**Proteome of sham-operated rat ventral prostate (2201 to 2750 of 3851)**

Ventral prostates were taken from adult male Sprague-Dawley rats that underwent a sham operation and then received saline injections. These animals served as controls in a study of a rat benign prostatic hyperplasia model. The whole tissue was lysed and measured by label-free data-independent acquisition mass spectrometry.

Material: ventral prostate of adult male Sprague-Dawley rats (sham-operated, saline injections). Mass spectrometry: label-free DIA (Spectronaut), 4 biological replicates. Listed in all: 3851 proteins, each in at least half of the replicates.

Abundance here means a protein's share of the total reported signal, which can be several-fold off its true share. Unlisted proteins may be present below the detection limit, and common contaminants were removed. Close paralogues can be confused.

rank	symbol	accession	abundance (ppm)
2201	Vps11	D3ZTB4	8.5
2202	Asmtl	D4AA35	8.4
2203	Ptprk	A5I9F0	8.4
2204	Klhdc7a	M0R439	8.4
2205	Ctsc	P80067	8.4
2206	Cdk11b	D3ZML3	8.4
2207	Eef2k	P70531	8.4
2208	Efl1	D3ZXJ5	8.4
2209	Apoh	P26644	8.4
2210	Clasp2	A0A0G2JZM8	8.4
2211	Ints7	D4ADS6	8.3
2212	Hnrnph3	D4ABK7	8.3
2213	Pals1	B4F7E7	8.3
2214	Mrps22	Q0D2L2	8.3
2215	Mvd	Q62967	8.3
2216	F1MAC0	F1MAC0	8.3
2217	Adgrg6	A0A0G2JST1	8.3
2218	Tbc1d8b	A0A0G2K9M5	8.3
2219	Tinagl1	Q9EQT5	8.3
2220	Rmdn1	Q4G069	8.3
2221	Rps6ka3	D3Z8E0	8.3
2222	Tpd52l1	A0A0G2K8M7	8.3
2223	Tmem97	Q5U3Y7	8.2
2224	Atp2b1	P11505	8.2
2225	Cul2	A0A0G2K761	8.2
2226	Nherf1	Q9JJ19	8.2
2227	Smpd2	Q9ET64	8.2
2228	Supt16h	D4A4J0	8.2
2229	Minpp1	O35217	8.2
2230	Relch	D3ZJ01	8.2
2231	Cops3	Q68FW9	8.2
2232	Mocs3	D4A8L5	8.2
2233	Necap1	P69682	8.2
2234	Hdhd5	D3ZQB6	8.1
2235	Prkaa1	P54645	8.1
2236	Scarb2	P27615	8.1
2237	Ighv3-72l1	D4ACR1	8.1
2238	Dis3	B2RYL7	8.1
2239	Ubtf	P25977	8.1
2240	Cyp4a12	P24464	8
2241	Snx12	D4A719	8
2242	Cgnl1	D4A3V5	8
2243	Fkbp8	Q3B7U9	8
2244	Fech	D3ZBM3	8
2245	Gapvd1	D4A022	8
2246	Fxr1	Q5XI81	8
2247	Akap9	A0A0G2K548	8
2248	Acsf3	D3ZUX7	7.9
2249	Fcn1	Q9WTS8	7.9
2250	Nat2	P50298	7.9
2251	Sh3glb1	Q6AYE2	7.9
2252	AABR07065814.2	F1LZ11	7.9
2253	Acss2	B1WC11	7.9
2254	Chp1	P61023	7.9
2255	Recql	Q6AYJ1	7.9
2256	Map7	A0A0G2KB52	7.9
2257	Asl	P20673	7.9
2258	Trpm4	Q9ESQ5	7.9
2259	Ubr5	Q62671	7.9
2260	Itih1	B2RYM3	7.9
2261	Babam2	Q6P7Q1	7.9
2262	Pigs	Q5XI31	7.9
2263	Rab4a	P05714	7.8
2264	Pea15	Q5U318	7.8
2265	Naprt	Q6XQN1	7.8
2266	Ddx27	B1H269	7.8
2267	Aak1	P0C1X8	7.8
2268	Vps4b	Q4KLL7	7.8
2269	Alg6	Q3T1L5	7.8
2270	Pigu	Q8CHJ1	7.8
2271	Tbc1d15	F7EZ89	7.8
2272	Fbln1	D3ZQ25	7.8
2273	Naa50	B5DFB7	7.8
2274	Mid1	P82458	7.8
2275	Glt8d1	Q6AYF6	7.8
2276	Tes	Q2LAP6	7.7
2277	Mark2	O08679	7.7
2278	Rnf39	Q920M2	7.7
2279	Arid1b	F1LNP1	7.7
2280	Slc38a10	E9PT23	7.7
2281	Tbce	Q5FVQ9	7.7
2282	Heatr3	D3ZV81	7.7
2283	Usp10	Q3KR59	7.7
2284	Cdkn2aip	Q5U2X0	7.7
2285	B1H282	B1H282	7.6
2286	Nup85	Q4QQS8	7.6
2287	Tax1bp3	A0A1W2Q5Z6	7.6
2288	Gusb	P06760	7.6
2289	Clip2	O55156	7.6
2290	Srsf11	A0A0G2QC38	7.6
2291	Ctps1	B1WC02	7.6
2292	Syap1	F7F350	7.5
2293	Myo18a	A0A0G2JY08	7.5
2294	Dera	F1M1H0	7.5
2295	Stag2	A0A0G2K4D9	7.5
2296	Pigw	Q7TSN4	7.5
2297	Smpdl3b	Q4V7D9	7.5
2298	Cc2d1a	Q66HA5	7.5
2299	Acsbg1	Q924N5	7.5
2300	Ccs	Q9JK72	7.4
2301	Btaf1	A0A0G2K1N4	7.4
2302	Vta1	A0A096MKH2	7.4
2303	Tbrg4	Q5M9G9	7.4
2304	Egf	A0A0G2KAF5	7.4
2305	Eml1	Q4V8C3	7.4
2306	Atg5	Q3MQ06	7.4
2307	Hnrnpll	D4A3E1	7.4
2308	Ndufb7	D3ZLT1	7.4
2309	Trmt1	A0A140UHW6	7.4
2310	Tmx2	Q5XIK2	7.3
2311	Nfib	O70185	7.3
2312	Vps26a	Q6AY86	7.3
2313	Dpp4	P14740	7.3
2314	Mfsd5	A0A0G2KAK9	7.3
2315	Tmlhe	Q91ZW6	7.3
2316	Strn3	P58405	7.3
2317	Clip1	A0A0G2K681	7.3
2318	Gosr1	Q62931	7.3
2319	Zc3hav1	F7F0B1	7.3
2320	Wls	Q6P689	7.2
2321	Coq3	Q63159	7.2
2322	Fam162a	Q4QQV3	7.2
2323	Smarce1	Q56A18	7.2
2324	Dock7	A0A0G2K3H2	7.2
2325	Lrrfip1	Q66HF9	7.2
2326	Emb	O88775	7.2
2327	Arf6	P62332	7.2
2328	Agt	P01015	7.2
2329	Samhd1	D3Z898	7.2
2330	Lzic	Q5PQN7	7.2
2331	Dnajb1	B0K030	7.2
2332	Mrto4	B5DF25	7.2
2333	D4A2C6	D4A2C6	7.1
2334	Prom1	A0A0G2JWD0	7.1
2335	Dmac2l	Q5XIM4	7.1
2336	Bsdc1	D4A3M7	7.1
2337	Sqstm1	O08623	7.1
2338	Cpsf1	B5DEL2	7.1
2339	Oas1k	M0R9N6	7.1
2340	Ascc1	G3V619	7.1
2341	Hibch	Q5XIE6	7
2342	Slc9a1	P26431	7
2343	Pdcd5	D4ADF5	7
2344	Edrf1	A0A0G2K4K6	7
2345	Macroh2a2	B1WC28	7
2346	Nrm	Q6MG14	7
2347	Yap1	Q2EJA0	7
2348	Abhd6	Q5XI64	7
2349	Tbcd	F1M1D5	7
2350	Nudc	Q63525	7
2351	Myof	A0A0G2K695	7
2352	Hspa13	O35162	6.9
2353	Ubap2l	Q4V8A7	6.9
2354	Galk1	Q5RKH2	6.9
2355	Slmap	A0A0G2JWA5	6.9
2356	B3DMA5	B3DMA5	6.9
2357	Smpd4	F1MAK9	6.9
2358	Ddx50	D3ZG48	6.9
2359	Arl5a	P51646	6.9
2360	Erbb2	P06494	6.9
2361	Aaas	D3ZNS8	6.9
2362	Rptor	D3ZDU2	6.9
2363	Necap2	Q6P756	6.9
2364	Ptpn9	Q641Z2	6.9
2365	Gfm1	Q07803	6.9
2366	Cdv3	Q5XIM5	6.9
2367	Pm20d2	D4AAB5	6.8
2368	Aarsd1	Q5XI97	6.8
2369	Steap3	Q5RKL5	6.8
2370	Pdk1	Q63065	6.8
2371	Oas1a	Q05961	6.8
2372	Itm2b	Q5XIE8	6.8
2373	Ppp1r10	O55000	6.8
2374	Hnrnpf	Q794E4	6.7
2375	Trmt10c	Q5U2R4	6.7
2376	Avl9	D3ZVU6	6.7
2377	Bckdk	Q00972	6.7
2378	Tmem135	Q5U4F4	6.7
2379	Sptlc2	Q3B7D2	6.7
2380	Cd74	P10247	6.7
2381	Cd2bp2	B4F786	6.6
2382	Ints10	A0A0G2K8E5	6.6
2383	Pigo	D3ZTP8	6.6
2384	Mmab	M0R959	6.6
2385	Nadk	Q5FVF8	6.6
2386	F1M6V8	F1M6V8	6.6
2387	Nt5c3b	Q6AYP7	6.6
2388	Gtf2i	Q5U2Y1	6.6
2389	Q5RJK9	Q5RJK9	6.6
2390	Grhl2	A0A0G2JWL5	6.6
2391	Fkbp9	Q66H94	6.6
2392	Akap1	D4A9M6	6.6
2393	2510039O18Rikl	D3ZLT7	6.6
2394	Rdh13	D3ZFR9	6.5
2395	Mcm3	D3ZFP4	6.5
2396	Bag5	Q5QJC9	6.5
2397	Tmcc3	A0A0G2K8Y7	6.5
2398	Edem3	D4AB70	6.5
2399	Hectd3	F1LVZ9	6.5
2400	Olfml1	Q66H86	6.5
2401	Zzef1	D3ZG78	6.5
2402	Abcf3	Q66H39	6.5
2403	Ptgr3	D4A264	6.5
2404	Osbpl1a	Q8K4M9	6.5
2405	Fnta	Q04631	6.5
2406	L2hgdh	D3ZVS2	6.5
2407	Sh3kbp1	Q925Q9	6.4
2408	Q7TP06	Q7TP06	6.4
2409	Fen1	Q5XIP6	6.4
2410	Elmo2	G3V982	6.4
2411	M0RA79	M0RA79	6.4
2412	A0A0G2K4K2	A0A0G2K4K2	6.4
2413	Fam98a	Q5FWT1	6.4
2414	Hax1	Q7TSE9	6.4
2415	Yipf1	Q6P6G5	6.4
2416	Tmem205	D3ZJZ0	6.4
2417	Lhpp	Q5I0D5	6.4
2418	Prlr	P05710	6.3
2419	Aldh1l2	D3ZTP0	6.3
2420	Ppa2	D4A830	6.3
2421	Galns	Q32KJ6	6.3
2422	Ebag9	Q5PQP2	6.3
2423	Dhrsx	B2RZ76	6.3
2424	Tor1a	Q68G38	6.3
2425	Edem1	D3ZJE0	6.3
2426	Atrx	A0A0G2JXZ3	6.3
2427	Septin3	Q9WU34	6.3
2428	Pitpnb	P53812	6.3
2429	Paf1	Q4V886	6.3
2430	Chtopl1	M0RDD7	6.3
2431	Washc3	D3ZKX1	6.2
2432	Mms19	M0R6T4	6.2
2433	Hmgcr	P51639	6.2
2434	Pdlim4	P36202	6.2
2435	Mta1	Q62599	6.2
2436	Ar	P15207	6.2
2437	Parp12	D4A3V3	6.2
2438	Dnajb12	Q5FVC4	6.2
2439	Fbxo4	D3ZIH4	6.2
2440	Tax1bp1	Q66HA4	6.2
2441	Sbno1	Q5BJL5	6.2
2442	Vps18	B5DFJ4	6.2
2443	Mrpl38	Q5PQN9	6.2
2444	Nrcam	P97686	6.2
2445	Rad54l2	D3ZV87	6.2
2446	RT1-Da	A0A023IM59	6.2
2447	Map7d1	D4A644	6.2
2448	Bhlha15	P70562	6.2
2449	Cstf2	A0A0G2K6F9	6.1
2450	Mipep	Q01992	6.1
2451	Tnks1bp1	D3ZF26	6.1
2452	Ugdh	O70199	6.1
2453	Mprip	A0A0G2JUR5	6.1
2454	C4bpa	Q63514	6.1
2455	Csnk1g3	Q62763	6.1
2456	Acp2	P20611	6
2457	Grsf1	A0A0G2JTY6	6
2458	Ints13	D4A6N9	6
2459	Q5U355	Q5U355	6
2460	Maip1	Q6AY04	6
2461	Gpd1l	D3ZAP9	6
2462	Ces2c	O70631	6
2463	Eif4h	Q5XI72	6
2464	Sdf2	D4A4H5	6
2465	Piezo1	Q0KL00	6
2466	Mtmr9	Q8K3W5	6
2467	Trappc11	A0A0G2K1K5	6
2468	Mtmr2	D3ZA31	6
2469	Gga3	A0A0G2JV04	6
2470	Dhx30	Q5BJS0	6
2471	Fmo3	Q9EQ76	6
2472	Nhsl3	D3ZQK5	6
2473	Tbl3	Q5U2W5	6
2474	Tbcc	B2GUZ7	6
2475	Nup160	D3ZBL6	6
2476	Cdc73	Q4V8C8	6
2477	M0R7I5	M0R7I5	5.9
2478	Sun1	A0A0G2K016	5.9
2479	Ctps2	Q5U2N0	5.9
2480	Cnot10	Q5XIA4	5.9
2481	Pcna	P04961	5.9
2482	Pds5a	A4L9P7	5.9
2483	Slfn5	F1LX81	5.9
2484	Snx9	B0BNM3	5.9
2485	AABR07061001.1	A0A0G2K3L5	5.9
2486	Lcmt1	Q6P4Z6	5.9
2487	Ppp5c	P53042	5.8
2488	Pigt	D4A604	5.8
2489	Lmtk2	D3ZBH5	5.8
2490	Selenoo	B2GVA1	5.8
2491	Hacl1	Q8CHM7	5.8
2492	D3ZPE5	D3ZPE5	5.8
2493	Paxbp1	D4A8C8	5.8
2494	Cd44	P26051	5.8
2495	Wdfy1	A0A0G2K3L8	5.8
2496	Herc6	F1LPM8	5.8
2497	Add3	Q62847	5.8
2498	Mtmr10	G3V810	5.8
2499	Serpinf2	F7FHF3	5.8
2500	Snca	P37377	5.7
2501	Far1	Q66H50	5.7
2502	Kidins220	Q9EQG6	5.7
2503	Ublcp1	Q5FWT7	5.7
2504	Mpz	P06907	5.7
2505	Timm23-ps8	Q5XIW0	5.7
2506	Col4a2	F1M6Q3	5.7
2507	Prkdc	D3ZTN0	5.7
2508	Man1a1	A0A0G2JW29	5.7
2509	B1H264	B1H264	5.6
2510	A4D0F6	A4D0F6	5.6
2511	Epm2aip1	F1M471	5.6
2512	D4A6L1	D4A6L1	5.6
2513	Alg9	D3ZCW5	5.6
2514	Ppp6c	Q64620	5.6
2515	Wdr13	B2RZ63	5.6
2516	Ppil3	Q812D3	5.6
2517	Kif2a	Q9WV63	5.6
2518	B5DF48	B5DF48	5.6
2519	Pip4p1	Q5PPM8	5.6
2520	Supv3l1	Q5EBA1	5.5
2521	Bcl7b	B1H245	5.5
2522	RT1-Bb	Q5UT90	5.5
2523	Stam2	Q5XHY7	5.5
2524	Wdr77	Q4QR85	5.5
2525	Wipi2	Q6AY57	5.5
2526	Map1b	P15205	5.5
2527	Lamb3	F1LPI5	5.5
2528	Septin11	B3GNI6	5.5
2529	Supt6h	A0A0G2K0J0	5.5
2530	Pde12	Q6AXQ5	5.5
2531	Tcf25	D3ZC46	5.5
2532	Mtmr6	A0A0G2JXT6	5.5
2533	Nmral1	A0A0G2K5K3	5.5
2534	D3Z8R4	D3Z8R4	5.4
2535	Washc1	B2RYF7	5.4
2536	Decr2	Q6TXF6	5.4
2537	C5	P08650	5.4
2538	Aga	P30919	5.4
2539	Gcc1	D3ZPA1	5.4
2540	Cnot2	A0A0G2K717	5.4
2541	G3V631	G3V631	5.4
2542	Wdr36	F1MA04	5.4
2543	Ndufaf7	Q5XI79	5.4
2544	Fam3c	Q810F4	5.4
2545	Ank1	D3Z9Z0	5.3
2546	Mrpl49	Q7TP77	5.3
2547	F1LZX5	F1LZX5	5.3
2548	Ccdc93	Q5BJT7	5.3
2549	Dtx3l	D3Z8X6	5.3
2550	Prmt5	D4A0E8	5.3
2551	Jpt1	Q6AXU6	5.3
2552	Tcof1	D4A206	5.3
2553	Kmt2d	A0A0G2JVD6	5.3
2554	Fpgt	A0A0G2K0C0	5.3
2555	Crebbp	Q6JHU9	5.3
2556	Nampt	Q80Z29	5.3
2557	Tmem126a	Q5HZA9	5.3
2558	Dnase2	Q9QZK8	5.3
2559	Ubxn7	M0R9B9	5.3
2560	Cherp	D3ZAX5	5.3
2561	Itch	A0A0G2K9T1	5.2
2562	Vav2	A0A0G2K9N2	5.2
2563	Nadk2	Q1HCL7	5.2
2564	F1LXY6	F1LXY6	5.2
2565	Kng1	P08934	5.2
2566	Pnpo	O88794	5.2
2567	Abhd12	Q6AYT7	5.2
2568	Rbp1	P02696	5.2
2569	Pisd	D3ZAW2	5.2
2570	Mfap5	D3ZJB1	5.2
2571	Exosc10	D4A1X2	5.2
2572	Grb2	P62994	5.2
2573	Paqr5	Q4JHE5	5.1
2574	Slc12a9	Q66HR0	5.1
2575	Ppm1a	P20650	5.1
2576	Rb1cc1	D3ZHK4	5.1
2577	Kalrn	P97924	5.1
2578	Srsf9	Q5PPI1	5.1
2579	Q6AYF8	Q6AYF8	5.1
2580	Srek1	G3V9I9	5.1
2581	Q7TPA2	Q7TPA2	5.1
2582	Mpp2	D3ZAA9	5
2583	Q4G067	Q4G067	5
2584	Numb	Q2LC84	5
2585	Tsnax	Q9JHB5	5
2586	Nudt19	Q6AYD9	5
2587	Vps52	O55166	5
2588	Irf6	D4AAV0	5
2589	Anapc1	F1M801	5
2590	Zfp207	Q498C9	5
2591	Nxf1	O88984	5
2592	Q6U1J1	Q6U1J1	5
2593	Cdc23	F1LRQ6	5
2594	Psmb9	A0A023ILN9	5
2595	St14	Q9JJI7	5
2596	Prpf4	D4A7J8	4.9
2597	Itga3	D3ZCG9	4.9
2598	Hspbp1	Q6IMX7	4.9
2599	Fnbp1l	Q2HWF0	4.9
2600	Abcd1	D3ZHR2	4.9
2601	Nmi	Q498S7	4.9
2602	Dnase2b	Q9QZK9	4.9
2603	Slc25a16	B2GV20	4.9
2604	Mthfr	D4A7E8	4.9
2605	Arhgap17	Q99N37	4.9
2606	Rbm10	P70501	4.9
2607	Nt5dc2	Q6Q0N3	4.9
2608	Card6	D3ZVT3	4.9
2609	Kank2	D3ZD05	4.9
2610	B5DEY5	B5DEY5	4.9
2611	Gatad2a	G3V8R7	4.9
2612	Tamm41	D3ZKT0	4.8
2613	Nipbl	A0A0G2K0J4	4.8
2614	Memo1	Q4QQR9	4.8
2615	Ldb3	A0A096MJ01	4.8
2616	Wnk1	Q9JIH7	4.8
2617	Cops7a	G3V8Z9	4.8
2618	Fam234a	Q5M7W6	4.8
2619	Xrn2	D4A914	4.8
2620	Serpina4	P97569	4.8
2621	Ugt1a1	Q64550	4.8
2622	Mbnl2	F2Z3T4	4.8
2623	Hbs1l	Q6AXM7	4.8
2624	Pex19	Q9QYU1	4.8
2625	Gtf2f2	Q01750	4.8
2626	Chuk	B5DF32	4.8
2627	H1-5	D3ZBN0	4.8
2628	Steap4	Q4V8K1	4.7
2629	Atp2c1	Q64566	4.7
2630	Ctbp2	Q9EQH5	4.7
2631	Gtpbp1	D2XV59	4.7
2632	Gphn	Q03555	4.7
2633	Abhd13	D4A1B6	4.7
2634	Ubl7	Q6AY24	4.7
2635	Abcc4	F1M3J4	4.7
2636	Coq7	Q63619	4.7
2637	Chmp1b2	G3V6A6	4.7
2638	Cox15	D4A414	4.7
2639	Mid1ip1	Q6P7D5	4.7
2640	Nhlrc2	D3ZLM5	4.7
2641	Slc31a1	Q9JK41	4.7
2642	Dpp9	M0R781	4.6
2643	Mrc1	D3ZD31	4.6
2644	Sltm	A0A0G2K904	4.6
2645	Chordc1	D4A4T9	4.6
2646	Nectin4	D3ZET1	4.6
2647	Commd3	Q6P9U3	4.6
2648	Rft1	D4A6W4	4.6
2649	Pgp	D3ZDK7	4.6
2650	Parp9	A1A5Q1	4.6
2651	Irgm	Q6AYC2	4.6
2652	Bola1	Q06C60	4.6
2653	Ncapg	D3ZD72	4.6
2654	Cstf1	Q5BJQ6	4.6
2655	Pgs1	D4A5W8	4.6
2656	Pelo	Q5XIP1	4.6
2657	Gpr108	Q6P6V6	4.6
2658	Tbc1d9b	B2GV11	4.6
2659	Trabd	D3ZML4	4.6
2660	Mrpl21	D3ZMR9	4.6
2661	Ppp1r21	F1LYZ8	4.6
2662	Ilkap	Q9Z1Z6	4.6
2663	Ppp6r2	A0A0G2JV49	4.6
2664	Hsdl1	Q4V8B7	4.5
2665	Edc3	F1M7Z1	4.5
2666	Pfdn6	Q6MGC4	4.5
2667	Snx17	Q6AYS6	4.5
2668	Nup107	P52590	4.5
2669	Rnf40	Q8CJB9	4.5
2670	Nub1	F7ES73	4.5
2671	Dip2c	D3ZZB0	4.5
2672	Hspa14	Q6AYB4	4.5
2673	Sarnp	Q498U4	4.5
2674	Slirp	D4A4W6	4.5
2675	Bcam	Q9ESS6	4.5
2676	Stim2	D4A5X1	4.5
2677	Coa7	D4AC65	4.5
2678	Mcrip1	B0BN72	4.5
2679	Fermt3	B2GVB9	4.4
2680	Mcm2	D3ZP96	4.4
2681	Ikbkb	Q9QY78	4.4
2682	Ints2	A0A096MJ28	4.4
2683	Adar	P55266	4.4
2684	Thoc6	Q6AY87	4.4
2685	Cmtr1	Q5U2Z5	4.4
2686	Cnp	P13233	4.4
2687	Limch1	F1M392	4.4
2688	Acad10	B5DEF6	4.4
2689	G3V661	G3V661	4.4
2690	Scaf8	Q63623	4.4
2691	Gbp2	Q63663	4.4
2692	Pi4k2a	Q99M64	4.4
2693	Ccpg1	A0A0G2K4M3	4.4
2694	Osbpl9	F1LRE5	4.4
2695	Gsk3a	P18265	4.4
2696	Mrpl46	Q5RK00	4.4
2697	Rwdd4	Q569B7	4.4
2698	Ptprc	P04157	4.4
2699	Faah	P97612	4.3
2700	Coq4	Q4FZU1	4.3
2701	Ube2h	M0R4P9	4.3
2702	Nxn	D4A0M2	4.3
2703	Gucy1a1	P19686	4.3
2704	Azgp1	Q63678	4.3
2705	Ints9	F1M365	4.3
2706	Ube3c	A0A1B0GWW0	4.3
2707	Wfs1	E9PT53	4.3
2708	Apba3	O70248	4.3
2709	Cdcp1	D3ZVA1	4.3
2710	Usp16	Q2KJ09	4.3
2711	Dcaf11	Q5M9G8	4.3
2712	Ints11	Q3MHC2	4.3
2713	A0A0G2K8D6	A0A0G2K8D6	4.3
2714	Ube2a	A0A0G2K8F7	4.3
2715	Abcc3	O88563	4.2
2716	Mfn1	Q8R4Z9	4.2
2717	Lrrc20	F1LUD9	4.2
2718	Apob	Q7TMA5	4.2
2719	Rasa1	P50904	4.2
2720	Arl2	O08697	4.2
2721	Pih1d1	Q4V7F5	4.2
2722	Ccnt2	A9CMA7	4.2
2723	Hspa12a	D3ZC55	4.2
2724	Pcbd2	M0RCX0	4.2
2725	Ubr1	D5MTG9	4.2
2726	Rcor1	F1LXS5	4.2
2727	Rela	Q7TQN4	4.2
2728	Mt-atp6	P05504	4.2
2729	Med23	Q5EB59	4.2
2730	Commd2	D3ZLN7	4.2
2731	Lactb2	Q561R9	4.2
2732	Ibtk	D3ZH46	4.2
2733	Camk2d	P15791	4.1
2734	Nf1	P97526	4.1
2735	Abcb6	O70595	4.1
2736	Parp4	A0A096MK99	4.1
2737	Rbm4b	Q64LC9	4.1
2738	Ltbp4	A0A0G2K588	4.1
2739	Fgl1	Q5M8C6	4.1
2740	Galm	Q66HG4	4.1
2741	Vtn	Q3KR94	4.1
2742	Ldlr	P35952	4.1
2743	Pds5b	Q6TRW4	4.1
2744	Tom1	Q5XI21	4.1
2745	Mrpl14	Q7M0E7	4.1
2746	Cdkal1	K9N0M9	4.1
2747	Dhx35	A0A0G2JTM6	4.1
2748	Vars2	Q6MG21	4
2749	Mfsd10	D3ZD83	4
2750	M0RBK4	M0RBK4	4